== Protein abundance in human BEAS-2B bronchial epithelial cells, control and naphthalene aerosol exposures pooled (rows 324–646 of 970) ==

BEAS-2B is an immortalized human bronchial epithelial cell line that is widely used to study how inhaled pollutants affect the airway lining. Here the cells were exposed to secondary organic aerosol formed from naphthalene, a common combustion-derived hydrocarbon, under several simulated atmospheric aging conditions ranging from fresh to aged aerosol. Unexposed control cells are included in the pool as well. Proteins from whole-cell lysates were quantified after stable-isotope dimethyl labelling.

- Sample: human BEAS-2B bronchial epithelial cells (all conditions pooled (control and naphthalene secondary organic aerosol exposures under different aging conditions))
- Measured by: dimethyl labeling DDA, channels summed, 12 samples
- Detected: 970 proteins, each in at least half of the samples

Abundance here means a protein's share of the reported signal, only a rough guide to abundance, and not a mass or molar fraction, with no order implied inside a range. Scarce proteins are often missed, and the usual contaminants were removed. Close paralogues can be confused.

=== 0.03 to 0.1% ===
ACO2 (Aconitate hydratase, mitochondrial); ADH5 (Alcohol dehydrogenase class-3); ANXA6 (Annexin A6); ANXA7 (Annexin A7); ARPC1B (Actin-related protein 2/3 complex subunit 1B); ATIC (Bifunctional purine biosynthesis protein ATIC); ATP5F1D (ATP synthase F(1) complex subunit delta, mitochondrial); BUB3 (Mitotic checkpoint protein BUB3); CAPNS1 (Calpain small subunit 1); CAV1 (Caveolin-1); CCT5 (T-complex protein 1 subunit epsilon); CCT6A (T-complex protein 1 subunit zeta); CCT7 (T-complex protein 1 subunit eta); CLIC4 (Chloride intracellular channel protein 4); CNDP2 (Cytosolic non-specific dipeptidase); CORO1C (Coronin-1C); CSE1L (Exportin-2); DBNL (Drebrin-like protein); DDOST (Dolichyl-diphosphooligosaccharide--protein glycosyltransferase 48 kDa subunit); DDX21 (Nucleolar RNA helicase 2); DEK (Protein DEK).
DLST (Dihydrolipoyllysine-residue succinyltransferase component of 2-oxoglutarate dehydrogenase complex, mitochondrial); DNAJA1 (DnaJ homolog subfamily A member 1); DPP3 (Dipeptidyl peptidase 3); DYNC1H1 (Cytoplasmic dynein 1 heavy chain 1); DYNC1I2 (Cytoplasmic dynein 1 intermediate chain 2); EIF4B (Eukaryotic translation initiation factor 4B); EIF4G1 (Eukaryotic translation initiation factor 4 gamma 1); EWSR1 (RNA-binding protein EWS); FEN1 (Flap endonuclease 1); G3BP1 (Ras GTPase-activating protein-binding protein 1); G6PD (Glucose-6-phosphate 1-dehydrogenase); GANAB (Neutral alpha-glucosidase AB); GCSH (Glycine cleavage system H protein, mitochondrial); GLO1 (Lactoylglutathione lyase); GLOD4 (Glyoxalase domain-containing protein 4); GMPS (GMP synthase [glutamine-hydrolyzing]); GNAI2 (Guanine nucleotide-binding protein G(i) subunit alpha-2); GOT2 (Aspartate aminotransferase, mitochondrial); HARS1 (Histidine--tRNA ligase, cytoplasmic); HLA-A (HLA class I histocompatibility antigen, A alpha chain); HMGB2 (High mobility group protein B2).
HPRT1 (Hypoxanthine-guanine phosphoribosyltransferase); HSPH1 (Heat shock protein 105 kDa); HYOU1 (Hypoxia up-regulated protein 1); IDI1 (Isopentenyl-diphosphate Delta-isomerase 1); IMMT (MICOS complex subunit MIC60); ITGB4 (Integrin beta-4); LAMP1 (Lysosome-associated membrane glycoprotein 1); LMNB2 (Lamin-B2); LTA4H (Leukotriene A-4 hydrolase); MRPL12 (Large ribosomal subunit protein bL12m); MTAP (S-methyl-5'-thioadenosine phosphorylase); NEDD8 (Ubiquitin-like protein NEDD8); NOP2 (28S rRNA (cytosine(4447)-C(5))-methyltransferase); NPEPPS (Puromycin-sensitive aminopeptidase); OLA1 (Obg-like ATPase 1); PAICS (Bifunctional phosphoribosylaminoimidazole carboxylase/phosphoribosylaminoimidazole succinocarboxamide synthetase); PCNA (Proliferating cell nuclear antigen); PNP (Purine nucleoside phosphorylase); PRDX3 (Thioredoxin-dependent peroxide reductase, mitochondrial); PRPF19 (Pre-mRNA-processing factor 19); PRPF8 (Pre-mRNA-processing-splicing factor 8).
PSMA3 (Proteasome subunit alpha type-3); PSMD3 (26S proteasome non-ATPase regulatory subunit 3); PTGES3 (Prostaglandin E synthase 3); RAP1B/RAP1BL (Ras-related protein Rap-1b); RARS1 (Arginine--tRNA ligase, cytoplasmic); RDX (Radixin); RECQL (ATP-dependent DNA helicase Q1); RNH1 (Ribonuclease inhibitor); RPL26/RPL26L1 (Large ribosomal subunit protein uL24); RPS18 (Small ribosomal subunit protein uS13); RPS5 (Small ribosomal subunit protein uS7); RPS8 (Small ribosomal subunit protein eS8); RPS9 (Small ribosomal subunit protein uS4); RUVBL2 (RuvB-like 2); SEPTIN9 (Septin-9); SF3B3 (Splicing factor 3B subunit 3); SGTA (Small glutamine-rich tetratricopeptide repeat-containing protein alpha); SKP1 (S-phase kinase-associated protein 1); SLC16A3 (Monocarboxylate transporter 4); SLC7A5 (Large neutral amino acids transporter small subunit 1); SMS (Spermine synthase).
SNRPF (Small nuclear ribonucleoprotein F); SPTBN1 (Spectrin beta chain, non-erythrocytic 1); SRP14 (Signal recognition particle 14 kDa protein); TARDBP (TAR DNA-binding protein 43); TARS1 (Threonine--tRNA ligase 1, cytoplasmic); TOP1 (DNA topoisomerase 1); TUBGCP3 (Gamma-tubulin complex component 3); TXNDC5 (Thioredoxin domain-containing protein 5); TXNL1 (Thioredoxin-like protein 1); UBE2V2 (Ubiquitin-conjugating enzyme E2 variant 2); USP5 (Ubiquitin carboxyl-terminal hydrolase 5); WDR1 (WD repeat-containing protein 1); WDR11 (WD repeat-containing protein 11); YTHDF2 (YTH domain-containing family protein 2).

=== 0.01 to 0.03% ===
ABCE1 (ATP-binding cassette sub-family E member 1); ABCF1 (ATP-binding cassette sub-family F member 1); ABCF2 (ATP-binding cassette sub-family F member 2); ACOT7 (Cytosolic acyl coenzyme A thioester hydrolase); AIFM1 (Apoptosis-inducing factor 1, mitochondrial); AK1 (Adenylate kinase isoenzyme 1); ALDH1A3 (Retinaldehyde dehydrogenase 3); ALDH3A2 (Aldehyde dehydrogenase family 3 member A2); ALYREF (THO complex subunit 4); ANXA11 (Annexin A11); ANXA4 (Annexin A4); AP2B1 (AP-2 complex subunit beta); APRT (Adenine phosphoribosyltransferase); ARCN1 (Coatomer subunit delta); ARHGDIB (Rho GDP-dissociation inhibitor 2); ARPC4 (Actin-related protein 2/3 complex subunit 4); ARPC5 (Actin-related protein 2/3 complex subunit 5).
AS3MT (Arsenite methyltransferase); BCAM (Basal cell adhesion molecule); BCAP31 (B-cell receptor-associated protein 31); BLVRB (Flavin reductase (NADPH)); CAPG (Macrophage-capping protein); CAPRIN1 (Caprin-1); CAVIN1 (Caveolae-associated protein 1); CBX1 (Chromobox protein homolog 1); CCT3 (T-complex protein 1 subunit gamma); CCT4 (T-complex protein 1 subunit delta); CDV3 (CDV3 homolog); COPA (Coatomer subunit alpha); COPB1 (Coatomer subunit beta); COPG1 (Coatomer subunit gamma-1); COX5B (Cytochrome c oxidase subunit 5B, mitochondrial); COX7A2 (Cytochrome c oxidase subunit 7A2, mitochondrial); CTNNA1 (Catenin alpha-1).
CTSB (Cathepsin B); CYB5R3 (NADH-cytochrome b5 reductase 3); DAZAP1 (DAZ-associated protein 1); DBI (Acyl-CoA-binding protein); DDB1 (DNA damage-binding protein 1); DDX6 (Probable ATP-dependent RNA helicase DDX6); DENR (Density-regulated protein); DNAJC7 (DnaJ homolog subfamily C member 7); DSTN (Destrin); EIF3A (Eukaryotic translation initiation factor 3 subunit A); EIF3C/EIF3CL (Eukaryotic translation initiation factor 3 subunit C); EIF3D (Eukaryotic translation initiation factor 3 subunit D); EIF3E (Eukaryotic translation initiation factor 3 subunit E); EIF3G (Eukaryotic translation initiation factor 3 subunit G); EIF3H (Eukaryotic translation initiation factor 3 subunit H); EIF3I (Eukaryotic translation initiation factor 3 subunit I); EIF3L (Eukaryotic translation initiation factor 3 subunit L).
EIF4H (Eukaryotic translation initiation factor 4H); EIF5B (Eukaryotic translation initiation factor 5B); EIF6 (Eukaryotic translation initiation factor 6); ELAVL1 (ELAV-like protein 1); ELOC (Elongin-C); EPRS1 (Bifunctional glutamate/proline--tRNA ligase); ERH (Enhancer of rudimentary homolog); ERP29 (Endoplasmic reticulum resident protein 29); ERP44 (Endoplasmic reticulum resident protein 44); ESD (S-formylglutathione hydrolase); ETHE1 (Persulfide dioxygenase ETHE1, mitochondrial); FABP5 (Fatty acid-binding protein 5); FARSA (Phenylalanine--tRNA ligase alpha subunit); FIS1 (Mitochondrial fission 1 protein); FKBP3 (Peptidyl-prolyl cis-trans isomerase FKBP3); FKBP5 (Peptidyl-prolyl cis-trans isomerase FKBP5); GART (Trifunctional purine biosynthetic protein adenosine-3).
GGCT (Gamma-glutamylcyclotransferase); GMFB (Glia maturation factor beta); GNB1 (Guanine nucleotide-binding protein G(I)/G(S)/G(T) subunit beta-1); GNG12 (Guanine nucleotide-binding protein G(I)/G(S)/G(O) subunit gamma-12); GNS (N-acetylglucosamine-6-sulfatase); GOT1 (Aspartate aminotransferase, cytoplasmic); GPD2 (Glycerol-3-phosphate dehydrogenase, mitochondrial); GRHPR (Glyoxylate reductase/hydroxypyruvate reductase); GTF2F1 (General transcription factor IIF subunit 1); HDAC1 (Histone deacetylase 1); HDLBP (Vigilin); HEXA (Beta-hexosaminidase subunit alpha); HLA-B (HLA class I histocompatibility antigen, B alpha chain); HMGB3 (High mobility group protein B3); HMGN5 (High mobility group nucleosome-binding domain-containing protein 5); HNRNPH1 (Heterogeneous nuclear ribonucleoprotein H); HNRNPH3 (Heterogeneous nuclear ribonucleoprotein H3).
HNRNPUL2 (Heterogeneous nuclear ribonucleoprotein U-like protein 2); HP1BP3 (Heterochromatin protein 1-binding protein 3); HPS5 (BLOC-2 complex member HPS5); HSD17B4 (Peroxisomal multifunctional enzyme type 2); HSPB1 (Heat shock protein beta-1); HUWE1 (E3 ubiquitin-protein ligase HUWE1); IARS1 (Isoleucine--tRNA ligase, cytoplasmic); IFI16 (Gamma-interferon-inducible protein 16); IPO7 (Importin-7); JUP (Junction plakoglobin); KARS1 (Lysine--tRNA ligase); KHDRBS1 (KH domain-containing, RNA-binding, signal transduction-associated protein 1); KHSRP (Far upstream element-binding protein 2); KIF5B (Kinesin-1 heavy chain); KTN1 (Kinectin); LAP3 (Cytosol aminopeptidase); LMAN1 (Protein ERGIC-53).
LMAN2 (Vesicular integral-membrane protein VIP36); LRPPRC (Leucine-rich PPR motif-containing protein, mitochondrial); LSS (Lanosterol synthase); M0QYT0 (RRM domain-containing protein); MAP4 (Microtubule-associated protein 4); MAPRE1 (Microtubule-associated protein RP/EB family member 1); MATR3 (Matrin-3); MCM4 (DNA replication licensing factor MCM4); MCM5 (DNA replication licensing factor MCM5); MCM6 (DNA replication licensing factor MCM6); MCTS1 (Malignant T-cell-amplified sequence 1); METAP1 (Methionine aminopeptidase 1); MTPN (Myotrophin); MVP (Major vault protein); MYBBP1A (Myb-binding protein 1A); MYH10 (Myosin-10); MYOF (Myoferlin).
NAA10 (N-alpha-acetyltransferase 10); NACA (Nascent polypeptide-associated complex subunit alpha); NANS (N-acetylneuraminate-9-phosphate synthase); NAP1L4 (Nucleosome assembly protein 1-like 4); NCKAP1 (Nck-associated protein 1); NHERF1 (Na(+)/H(+) exchange regulatory cofactor NHE-RF1); NIBAN2 (Protein Niban 2); NMT1 (Glycylpeptide N-tetradecanoyltransferase 1); NOP58 (Nucleolar protein 58); NSDHL (Sterol-4-alpha-carboxylate 3-dehydrogenase, decarboxylating); OGDH (2-oxoglutarate dehydrogenase complex component E1); OTUB1 (Ubiquitin thioesterase OTUB1); PABPC4 (Polyadenylate-binding protein 4); PABPN1 (Polyadenylate-binding protein 2); PCMT1 (Protein-L-isoaspartate(D-aspartate) O-methyltransferase); PDLIM1 (PDZ and LIM domain protein 1); PPP1CA (Serine/threonine-protein phosphatase PP1-alpha catalytic subunit).
PPP1CB (Serine/threonine-protein phosphatase PP1-beta catalytic subunit); PPP1CC (Serine/threonine-protein phosphatase PP1-gamma catalytic subunit); PPP5C (Serine/threonine-protein phosphatase 5); PRDX4 (Peroxiredoxin-4); PSMB1 (Proteasome subunit beta type-1); PSMB4 (Proteasome subunit beta type-4); PSMC2 (26S proteasome regulatory subunit 7); PSMC4 (26S proteasome regulatory subunit 6B); PSMC6 (26S proteasome regulatory subunit 10B); PSMD1 (26S proteasome non-ATPase regulatory subunit 1); PSMD12 (26S proteasome non-ATPase regulatory subunit 12); PTPN1 (Tyrosine-protein phosphatase non-receptor type 1); PYGL (Glycogen phosphorylase, liver form); RAB10 (Ras-related protein Rab-10); RAB14 (Ras-related protein Rab-14); RAB2A (Ras-related protein Rab-2A); RAD50 (DNA repair protein RAD50).
RALY (RNA-binding protein Raly); RBM8A (RNA-binding protein 8A); RNPEP (Aminopeptidase B); RPL14 (Large ribosomal subunit protein eL14); RPL19 (Large ribosomal subunit protein eL19); RPL23 (Large ribosomal subunit protein uL14); RPL28 (Large ribosomal subunit protein eL28); RPL3 (Large ribosomal subunit protein uL3); RPS12 (Small ribosomal subunit protein eS12); RPS13 (Small ribosomal subunit protein uS15); RPS14 (Small ribosomal subunit protein uS11); RPS17 (Small ribosomal subunit protein eS17); RPS19 (Small ribosomal subunit protein eS19); RPS2 (Small ribosomal subunit protein uS5); RPS21 (Small ribosomal subunit protein eS21); RPS28 (Small ribosomal subunit protein eS28); RPS6 (Small ribosomal subunit protein eS6).
RPS7 (Small ribosomal subunit protein eS7); RSL1D1 (Ribosomal L1 domain-containing protein 1); RTKN (Rhotekin); S100A13 (Protein S100-A13); S100A16 (Protein S100-A16); SBDS (Ribosome maturation protein SBDS); SCARB2 (Lysosome membrane protein 2); SDHA (Succinate dehydrogenase [ubiquinone] flavoprotein subunit, mitochondrial); SEPTIN7 (Septin-7); SF3A1 (Splicing factor 3A subunit 1); SF3A2 (Splicing factor 3A subunit 2); SF3B1 (Splicing factor 3B subunit 1); SF3B2 (Splicing factor 3B subunit 2); SMU1 (WD40 repeat-containing protein SMU1); SNRNP200 (U5 small nuclear ribonucleoprotein 200 kDa helicase); SNRPG/SNRPGP15 (Small nuclear ribonucleoprotein G); SNRPN/SNRPB (Small nuclear ribonucleoprotein-associated protein N).
SNU13 (NHP2-like protein 1); SQOR (Sulfide:quinone oxidoreductase, mitochondrial); SRP68 (Signal recognition particle subunit SRP68); SRSF2 (Serine/arginine-rich splicing factor 2); SRSF3 (Serine/arginine-rich splicing factor 3); SRSF4 (Serine/arginine-rich splicing factor 4); SSRP1 (FACT complex subunit SSRP1); STOM (Stomatin); STOML2 (Stomatin-like protein 2, mitochondrial); STRAP (Serine-threonine kinase receptor-associated protein); SUMO1 (Small ubiquitin-related modifier 1); SYNE1 (Nesprin-1); TBCA (Tubulin-specific chaperone A); TCP1 (T-complex protein 1 subunit alpha); TMPO (Lamina-associated polypeptide 2, isoforms beta/gamma); TMX1 (Thioredoxin-related transmembrane protein 1); TNPO1 (Transportin-1).
TPD52L2 (Tumor protein D54); TPM2 (Tropomyosin beta chain); TPR (Nucleoprotein TPR); TRIM28 (Transcription intermediary factor 1-beta); TSN (Translin); TUFM (Elongation factor Tu, mitochondrial); TWF2 (Twinfilin-2); U2AF2 (Splicing factor U2AF 65 kDa subunit); UBA2 (SUMO-activating enzyme subunit 2); UBA6 (Ubiquitin-like modifier-activating enzyme 6); UBAP2L (Ubiquitin-associated protein 2-like); UBE2K (Ubiquitin-conjugating enzyme E2 K); UBE2N/UBE2NL (Ubiquitin-conjugating enzyme E2 N); UGP2 (UTP--glucose-1-phosphate uridylyltransferase); UQCRC1 (Cytochrome b-c1 complex subunit 1, mitochondrial); VARS1 (Valine--tRNA ligase); VPS26A (Vacuolar protein sorting-associated protein 26A).
VPS29 (Vacuolar protein sorting-associated protein 29); VPS35 (Vacuolar protein sorting-associated protein 35); WARS1 (Tryptophan--tRNA ligase, cytoplasmic); WDR90 (WD repeat-containing protein 90).